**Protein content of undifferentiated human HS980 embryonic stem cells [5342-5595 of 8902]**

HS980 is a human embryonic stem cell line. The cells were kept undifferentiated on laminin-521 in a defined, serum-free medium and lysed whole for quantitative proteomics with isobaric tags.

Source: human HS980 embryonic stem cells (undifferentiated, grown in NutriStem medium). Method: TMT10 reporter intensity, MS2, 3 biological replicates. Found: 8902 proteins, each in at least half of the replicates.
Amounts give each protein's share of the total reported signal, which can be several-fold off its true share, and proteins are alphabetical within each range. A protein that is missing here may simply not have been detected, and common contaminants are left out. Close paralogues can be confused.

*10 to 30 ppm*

| Symbol | Description |
| --- | --- |
| ABHD17B | Alpha/beta hydrolase domain-containing protein 17B |
| ACTR8 | Actin-related protein 8 |
| ADCY6 | Adenylate cyclase type 6 |
| ADNP2 | Activity-dependent neuroprotector homeobox protein 2 |
| ALDH1A2 | Retinal dehydrogenase 2 |
| ALDH1A3 | Retinaldehyde dehydrogenase 3 |
| AMDHD2 | N-acetylglucosamine-6-phosphate deacetylase |
| AMMECR1 | Nuclear protein AMMECR1 |
| AP3M2 | AP-3 complex subunit mu-2 |
| ARHGAP26 | Rho GTPase-activating protein 26 |
| ARHGAP4 | Rho GTPase-activating protein 4 |
| ARHGEF17 | Rho guanine nucleotide exchange factor 17 |
| ARL8A | ADP-ribosylation factor-like protein 8A |
| ARMH3 | Armadillo-like helical domain-containing protein 3 |
| ASAP2 | Arf-GAP with SH3 domain, ANK repeat and PH domain-containing protein 2 |
| ASPM | Abnormal spindle-like microcephaly-associated protein |
| ASRGL1 | Isoaspartyl peptidase/L-asparaginase |
| ATF2 | Cyclic AMP-dependent transcription factor ATF-2 |
| ATP6V0A2 | V-type proton ATPase 116 kDa subunit a 2 |
| ATXN3 | Ataxin-3 |
| BAP1 | Ubiquitin carboxyl-terminal hydrolase BAP1 |
| BBS7 | BBSome complex member BBS7 |
| BCAR3 | Breast cancer anti-estrogen resistance protein 3 |
| BCL7C | B-cell CLL/lymphoma 7 protein family member C |
| BCS1L | Mitochondrial chaperone BCS1 |
| BICC1 | Protein bicaudal C homolog 1 |
| BID | BH3-interacting domain death agonist |
| BLOC1S5 | Biogenesis of lysosome-related organelles complex 1 subunit 5 |
| BNIP1 | Vesicle transport protein SEC20 |
| BRPF1 | Peregrin |
| BRSK2 | Serine/threonine-protein kinase BRSK2 |
| BUD13 | BUD13 homolog |
| C1orf52 | UPF0690 protein C1orf52 |
| CA14 | Carbonic anhydrase 14 |
| CAND2 | Cullin-associated NEDD8-dissociated protein 2 |
| CASP8 | Caspase-8 |
| CCDC134 | Coiled-coil domain-containing protein 134 |
| CCDC85C | Coiled-coil domain-containing protein 85C |
| CCNL1 | Cyclin-L1 |
| CD59 | CD59 glycoprotein |
| CD99 | CD99 antigen |
| CDK4 | Cyclin-dependent kinase 4 |
| CEP112 | Centrosomal protein of 112 kDa |
| CERS2 | Ceramide synthase 2 |
| CHD6 | Chromodomain-helicase-DNA-binding protein 6 |
| CHPF2 | Chondroitin sulfate glucuronyltransferase |
| CINP | Cyclin-dependent kinase 2-interacting protein |
| CLASRP | CLK4-associating serine/arginine rich protein |
| CLMP | CXADR-like membrane protein |
| CNOT7 | CCR4-NOT transcription complex subunit 7 |
| CNTLN | Centlein |
| COMMD1 | COMM domain-containing protein 1 |
| COMMD4 | COMM domain-containing protein 4 |
| COP1 | E3 ubiquitin-protein ligase COP1 |
| CPAP | Centrosomal P4.1-associated protein |
| CPE | Carboxypeptidase E |
| CSNK1G3 | Casein kinase I isoform gamma-3 |
| CUEDC2 | CUE domain-containing protein 2 |
| CUTC | Copper homeostasis protein cutC homolog |
| CYP11A1 | Cholesterol side-chain cleavage enzyme, mitochondrial |
| CYRIA | CYFIP-related Rac1 interactor A |
| CYTH2 | Cytohesin-2 |
| DDR1 | Epithelial discoidin domain-containing receptor 1 |
| DERPC | Decreased expression in renal and prostate cancer protein |
| DHX32 | Putative pre-mRNA-splicing factor ATP-dependent RNA helicase DHX32 |
| DMAC2L | ATP synthase subunit s, mitochondrial |
| DNAJC25 | DnaJ homolog subfamily C member 25 |
| DOCK3 | Dedicator of cytokinesis protein 3 |
| DUSP12 | Dual specificity protein phosphatase 12 |
| DZIP3 | E3 ubiquitin-protein ligase DZIP3 |
| ECSIT | Evolutionarily conserved signaling intermediate in Toll pathway, mitochondrial |
| EGLN1 | Egl nine homolog 1 |
| EHHADH | Peroxisomal bifunctional enzyme |
| EIF4EBP2 | Eukaryotic translation initiation factor 4E-binding protein 2 |
| ELMO1 | Engulfment and cell motility protein 1 |
| ENG | Endoglin |
| EPHA4 | Ephrin type-A receptor 4 |
| EPHB2 | Ephrin type-B receptor 2 |
| EPM2AIP1 | EPM2A-interacting protein 1 |
| EXOC6 | Exocyst complex component 6 |
| FAM3A | Protein FAM3A |
| FAP | Prolyl endopeptidase FAP |
| FBXO2 | F-box only protein 2 |
| FBXO5 | F-box only protein 5 |
| FER | Tyrosine-protein kinase Fer |
| FNTA | Protein farnesyltransferase/geranylgeranyltransferase type-1 subunit alpha |
| FXYD7 | FXYD domain-containing ion transport regulator 7 |
| GFM2 | Ribosome-releasing factor 2, mitochondrial |
| GLT8D1 | Glycosyltransferase 8 domain-containing protein 1 |
| GMEB1 | Glucocorticoid modulatory element-binding protein 1 |
| GPCPD1 | Glycerophosphocholine phosphodiesterase GPCPD1 |
| GPD1L | Glycerol-3-phosphate dehydrogenase 1-like protein |
| GPR89B/GPR89A | Golgi pH regulator B |
| GSKIP | GSK3B-interacting protein |
| HAX1 | HCLS1-associated protein X-1 |
| HLA-C | HLA class I histocompatibility antigen, C alpha chain |
| HPS5 | BLOC-2 complex member HPS5 |
| HRAS | GTPase HRas |
| HTRA1 | Serine protease HTRA1 |
| HYCC1 | Hyccin PI4KA lipid kinase complex subunit 1 |
| IFT140 | Intraflagellar transport protein 140 homolog |
| IFT74 | Intraflagellar transport protein 74 homolog |
| INO80 | Chromatin-remodeling ATPase INO80 |
| IP6K1 | Inositol hexakisphosphate kinase 1 |
| ITPKC | Inositol-trisphosphate 3-kinase C |
| JPH1 | Junctophilin-1 |
| JTB | Protein JTB |
| JUND | Transcription factor JunD |
| KCTD12 | BTB/POZ domain-containing protein KCTD12 |
| KIF18B | Kinesin-like protein KIF18B |
| KIF3C | Kinesin-like protein KIF3C |
| KLHL4 | Kelch-like protein 4 |
| KMT2C | Histone-lysine N-methyltransferase 2C |
| KYAT1 | Kynurenine--oxoglutarate transaminase 1 |
| LGALS8 | Galectin-8 |
| LMF2 | Lipase maturation factor 2 |
| LRP6 | Low-density lipoprotein receptor-related protein 6 |
| LRRC32 | Transforming growth factor beta activator LRRC32 |
| LRRC42 | Leucine-rich repeat-containing protein 42 |
| LYRM2 | LYR motif-containing protein 2 |
| MADD | MAP kinase-activating death domain protein |
| MAP3K20 | Mitogen-activated protein kinase kinase kinase 20 |
| MAPKAP1 | Target of rapamycin complex 2 subunit MAPKAP1 |
| MATN2 | Matrilin-2 |
| MED15 | Mediator of RNA polymerase II transcription subunit 15 |
| MEX3D | RNA-binding protein MEX3D |
| MFAP2 | Microfibrillar-associated protein 2 |
| MICOS10 | MICOS complex subunit MIC10 |
| MIEN1 | Migration and invasion enhancer 1 |
| MINDY3 | Ubiquitin carboxyl-terminal hydrolase MINDY-3 |
| MMP3 | Stromelysin-1 |
| MRPL18 | Large ribosomal subunit protein uL18m |
| MRPL9 | Large ribosomal subunit protein bL9m |
| MTERF3 | Transcription termination factor 3, mitochondrial |
| MTF2 | Metal-response element-binding transcription factor 2 |
| MTIF3 | Translation initiation factor IF-3, mitochondrial |
| MTMR10 | Myotubularin-related protein 10 |
| MTRR | Methionine synthase reductase |
| MTSS2 | Protein MTSS 2 |
| MYADM | Myeloid-associated differentiation marker |
| MYO9A | Unconventional myosin-IXa |
| NCAPH2 | Condensin-2 complex subunit H2 |
| NDUFA11 | NADH dehydrogenase [ubiquinone] 1 alpha subcomplex subunit 11 |
| NDUFA7 | NADH dehydrogenase [ubiquinone] 1 alpha subcomplex subunit 7 |
| NDUFB5 | NADH dehydrogenase [ubiquinone] 1 beta subcomplex subunit 5, mitochondrial |
| NDUFS5 | NADH dehydrogenase [ubiquinone] iron-sulfur protein 5 |
| NEURL4 | Neuralized-like protein 4 |
| NRDE2 | Nuclear exosome regulator NRDE2 |
| NRF1 | Nuclear respiratory factor 1 |
| NRP2 | Neuropilin-2 |
| NSMCE4A | Non-structural maintenance of chromosomes element 4 homolog A |
| NUBPL | Iron-sulfur cluster transfer protein NUBPL |
| NUDT4 | Diphosphoinositol polyphosphate phosphohydrolase 2 |
| OSBPL1A | Oxysterol-binding protein-related protein 1 |
| OSTM1 | Osteopetrosis-associated transmembrane protein 1 |
| OXNAD1 | Oxidoreductase NAD-binding domain-containing protein 1 |
| PCBD2 | Pterin-4-alpha-carbinolamine dehydratase 2 |
| PDCD2 | Programmed cell death protein 2 |
| PDSS2 | All trans-polyprenyl-diphosphate synthase PDSS2 |
| PEF1 | Peflin |
| PEG3 | Paternally-expressed gene 3 protein |
| PEX5 | Peroxisomal targeting signal 1 receptor |
| PIEZO1 | Piezo-type mechanosensitive ion channel component 1 |
| PIK3R2 | Phosphatidylinositol 3-kinase regulatory subunit beta |
| PKMYT1 | Membrane-associated tyrosine- and threonine-specific cdc2-inhibitory kinase |
| POLR2I | DNA-directed RNA polymerase II subunit RPB9 |
| POLR2M | DNA-directed RNA polymerase II subunit GRINL1A |
| POSTN | Periostin |
| POTEE/POTEF | POTE ankyrin domain family member E |
| PPFIBP2 | Liprin-beta-2 |
| PPP3CB | Serine/threonine-protein phosphatase 2B catalytic subunit beta isoform |
| PRKAB1 | 5'-AMP-activated protein kinase subunit beta-1 |
| PRR36 | Proline-rich protein 36 |
| PTPRJ | Receptor-type tyrosine-protein phosphatase eta |
| PTTG1/PTTG2 | Securin |
| R3HCC1 | R3H and coiled-coil domain-containing protein 1 |
| R3HDM1 | R3H domain-containing protein 1 |
| RAB11FIP4 | Rab11 family-interacting protein 4 |
| RAB23 | Ras-related protein Rab-23 |
| RAB25 | Ras-related protein Rab-25 |
| RABGAP1L | Rab GTPase-activating protein 1-like |
| RALGPS2 | Ras-specific guanine nucleotide-releasing factor RalGPS2 |
| RASSF3 | Ras association domain-containing protein 3 |
| RBM33 | RNA-binding protein 33 |
| RCHY1 | RING finger and CHY zinc finger domain-containing protein 1 |
| RGPD5 | RANBP2-like and GRIP domain-containing protein 5/6 |
| RIOK3 | Serine/threonine-protein kinase RIO3 |
| RNF14 | E3 ubiquitin-protein ligase RNF14 |
| RNF34 | E3 ubiquitin-protein ligase RNF34 |
| RPTOR | Regulatory-associated protein of mTOR |
| RPUSD3 | Mitochondrial mRNA pseudouridine synthase RPUSD3 |
| RTN4IP1 | NAD(P)H oxidoreductase RTN4IP1, mitochondrial |
| S100A16 | Protein S100-A16 |
| SCRN2 | Secernin-2 |
| SERF2 | Small EDRK-rich factor 2 |
| SFXN3 | Sideroflexin-3 |
| SIK3 | Serine/threonine-protein kinase SIK3 |
| SIRT2 | NAD-dependent protein deacetylase sirtuin-2 |
| SLC11A2 | Natural resistance-associated macrophage protein 2 |
| SLC15A4 | Solute carrier family 15 member 4 |
| SLC30A9 | Proton-coupled zinc antiporter SLC30A9, mitochondrial |
| SLC35A1 | CMP-sialic acid transporter |
| SLC6A8 | Sodium- and chloride-dependent creatine transporter 1 |
| SNIP1 | Smad nuclear-interacting protein 1 |
| SP3 | Transcription factor Sp3 |
| SSH1 | Protein phosphatase Slingshot homolog 1 |
| STAG1 | Cohesin subunit SA-1 |
| STIM2 | Stromal interaction molecule 2 |
| STMN2 | Stathmin-2 |
| SUN2 | SUN domain-containing protein 2 |
| SUV39H1 | Histone-lysine N-methyltransferase SUV39H1 |
| SV2A | Synaptic vesicle glycoprotein 2A |
| SVEP1 | Sushi, von Willebrand factor type A, EGF and pentraxin domain-containing protein 1 |
| SYNC | Syncoilin |
| TADA3 | Transcriptional adapter 3 |
| TAF6L | TAF6-like RNA polymerase II p300/CBP-associated factor-associated factor 65 kDa subunit 6L |
| TAOK3 | Serine/threonine-protein kinase TAO3 |
| TBC1D10A | TBC1 domain family member 10A |
| TBC1D8 | TBC1 domain family member 8 |
| TBCK | TBC domain-containing protein kinase-like protein |
| TGFB1I1 | Transforming growth factor beta-1-induced transcript 1 protein |
| TIMM10 | Mitochondrial import inner membrane translocase subunit Tim10 |
| TIMP3 | Metalloproteinase inhibitor 3 |
| TMEFF1 | Tomoregulin-1 |
| TMEM256 | Transmembrane protein 256 |
| TOMM6 | Mitochondrial import receptor subunit TOM6 homolog |
| TRAPPC2B/TRAPPC2 | Trafficking protein particle complex subunit 2B |
| TRPC4AP | Short transient receptor potential channel 4-associated protein |
| TSPAN31 | Tetraspanin-31 |
| TSPO | Translocator protein |
| TSTD1 | Thiosulfate:glutathione sulfurtransferase |
| TTC28 | Tetratricopeptide repeat protein 28 |
| TTC33 | Tetratricopeptide repeat protein 33 |
| TTI2 | TELO2-interacting protein 2 |
| TTN | Titin |
| TUSC3 | Dolichyl-diphosphooligosaccharide--protein glycosyltransferase subunit TUSC3 |
| TUT1 | Speckle targeted PIP5K1A-regulated poly(A) polymerase |
| TXNRD2 | Thioredoxin reductase 2, mitochondrial |
| UBE2F | NEDD8-conjugating enzyme UBE2F |
| UBP1 | Upstream-binding protein 1 |
| UNC119 | Protein unc-119 homolog A |
| VAMP7 | Vesicle-associated membrane protein 7 |
| VAMP8 | Vesicle-associated membrane protein 8 |
| VLDLR | Very low-density lipoprotein receptor |
| VPS72 | Vacuolar protein sorting-associated protein 72 homolog |
| WASHC3 | WASH complex subunit 3 |
| WDR76 | WD repeat-containing protein 76 |
| WWTR1 | WW domain-containing transcription regulator protein 1 |
| ZFP36L2 | mRNA decay activator protein ZFP36L2 |
| ZNF512B | Zinc finger protein 512B |
| ZNF516 | Zinc finger protein 516 |
| ZNF593 | Zinc finger protein 593 |
| ZNF85 | Zinc finger protein 85 |
| ZWINT | Outer kinetochore KNL1 complex subunit ZWINT |